**Sytl4, Synaptotagmin-like protein 4 in Mus musculus [Q9R0Q1]**

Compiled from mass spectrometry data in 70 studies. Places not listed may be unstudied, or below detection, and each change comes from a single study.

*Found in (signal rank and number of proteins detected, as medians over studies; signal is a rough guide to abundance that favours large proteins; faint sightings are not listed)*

* pancreatic islets: rank 180 of 5500 (7 studies, 27 to 920)
* nucleus pulposus: rank 400 of 4300 (1 study)
* pancreatic beta cells: rank 370 of 2700 (2 studies, 270 to 460)
* neuroblastoma tumor: rank 670 of 8200 (2 studies, 350 to 980)
* MIN6 cells: rank 840 of 5600 (2 studies, 700 to 980)
* gastric epithelial cells: rank 780 of 4400 (1 study)
* cortical GFP-negative cells: rank 830 of 4700 (1 study)
* late 2-cell embryo: rank 1100 of 5200 (2 studies, 1100 to 1200)
* late 1-cell embryo: rank 1300 of 5200 (2 studies, 1200 to 1400)
* sperm: rank 1200 of 4200 (1 study)
* aorta: rank 1500 of 4800 (1 study)
* MII oocytes: rank 1600 of 5200 (2 studies, 1500 to 1700)
* saliva: rank 1200 of 2200 (1 study)
* intestinal crypts: rank 1600 of 4100 (1 study)
* morula: rank 1900 of 4300 (2 studies, 1800 to 1900)
* stomach: rank 2600 of 7700 (3 studies, 1200 to 4800)
* large intestine: rank 2500 of 7300 (1 study)
* pancreas: rank 3000 of 7400 (2 studies, 2900 to 3200)
* ovary: rank 3300 of 7900 (1 study)
* submandibular gland: rank 2400 of 3900 (1 study)
* colon epithelium (Mus musculus with Citrobacter rodentium): rank 3000 of 6300 (1 study)
* sublingual gland: rank 2400 of 3900 (1 study)
* epididymal white adipose tissue: rank 2600 of 4400 (1 study)
* lung: rank 3200 of 6300 (8 studies, middle half 2800 to 4200)
* spleen: rank 3900 of 8100 (7 studies, 1800 to 5200)
* bone marrow: rank 3800 of 7600 (2 studies, 2200 to 5300)
* gonadal adipose tissue: rank 3600 of 6400 (1 study)
* testis: rank 4200 of 8400 (3 studies, 2800 to 5800)
* subcutaneous white adipose tissue: rank 3600 of 6100 (1 study)
* hypothalamus: rank 3900 of 6700 (4 studies, 2200 to 4100)
* brain: rank 4700 of 9500 (2 studies, 2500 to 6900)
* heart: rank 3800 of 5500 (2 studies, 3000 to 4500)
* kidney: rank 4200 of 6700 (3 studies, 3400 to 5800)
* round spermatids: rank 4400 of 7000 (1 study)
* mini-oocytes: rank 4200 of 6000 (1 study)
* intestinal epithelial cells: rank 4600 of 7300 (1 study)
* liver: rank 4900 of 8200 (4 studies, 3300 to 6600)
* colon epithelial cells: rank 4600 of 7300 (2 studies, 4400 to 4900)

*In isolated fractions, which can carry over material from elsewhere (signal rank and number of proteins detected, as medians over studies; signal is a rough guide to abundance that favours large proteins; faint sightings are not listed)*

* blood serum, depleted of abundant proteins: rank 240 of 1700 (2 studies, 160 to 310)
* lung, nuclear extract: rank 1600 of 7400 (1 study)

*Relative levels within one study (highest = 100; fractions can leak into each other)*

* late 2-cell embryo 100, late 1-cell embryo 93, 4-cell embryo 92, MII oocytes 77, down to blastocyst 18
* stomach 100, spleen 50, bone marrow 38, large intestine 37, down to brain 11

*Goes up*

* leukemia stem cell-enriched GFP+Kit+ bone marrow cells from mice transplanted with LSK cells transduced with an oncogene | AML1-ETO-driven vs MLL-AF9-driven leukemia | 3.1-fold (n=4)
* liver of mice | high-fat diet vs normal chow diet | 1.7-fold (n=8)
* allograft tumors of mouse melanoma cells grown in C57BL/6 mice | Ndufs4 knockout vs non-targeting control | 3.3-fold (n=4)
* oocytes isolated from mouse ovaries | postnatal day 10 vs day 5 | 2-fold (n=6)
* oocytes isolated from mouse ovaries | postnatal day 15 vs day 10 | 1.5-fold (n=6)
* spleen of C57BL/6J mice | 4 weeks vs 1 week of age | 2.3-fold (n=10)
* testis of six-week-old male C57 mice | NHWD870 (4 mg/kg, 3 weeks) vs untreated | 1.3-fold (n=3)

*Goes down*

* left ventricle of male C57BL/6J mice | old (20 months) vs young (3 months) | 6-fold (n=5)
* lung tissue of mice | bleomycin-induced fibrosis at day 28 vs healthy day 0 | 1.6-fold (n=4)
* oocyte-like cells (mini-oocytes) induced in culture from mouse embryonic stem cells vs fully grown oocytes collected from ovaries of mice | 8F mini-oocytes (day 21) vs in vivo fully grown oocytes | 1.7-fold (n=3)
* oocytes isolated from mouse ovaries | postnatal day 21 vs day 15 | 2.3-fold (n=6)
* pancreatic islets of female mice | beta-cell Vps41 knockout vs floxed control | 2.7-fold (n=3)
* islets of Langerhans from young adult mice | beta-cell Atg7 knockout vs littermate control | 1.5-fold (n=3)

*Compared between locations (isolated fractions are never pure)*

* Mus musculus | GFP-positive interneurons vs GFP-negative cells, both sham | 2.7-fold higher (n=6)
* Mus musculus nuclear extract | kidney vs liver, ZT4 | quantified only in Kidney ZT4 (n=3)
* Mus musculus nuclear extract | kidney vs liver, ZT10 | quantified only in Kidney ZT10 (n=3)
* Mus musculus nuclear extract | lung vs liver, ZT10 | quantified only in Lung ZT10 (n=3)

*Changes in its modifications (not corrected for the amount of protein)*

* S490 phosphorylation (Q9R0Q1): isolated pancreatic islets of mice | norepinephrine (30 min) vs untreated | 1.7-fold higher (n=3)
* S55 phosphorylation (Q9R0Q1): isolated pancreatic islets of mice | norepinephrine (30 min) vs untreated | 1.4-fold lower (n=3)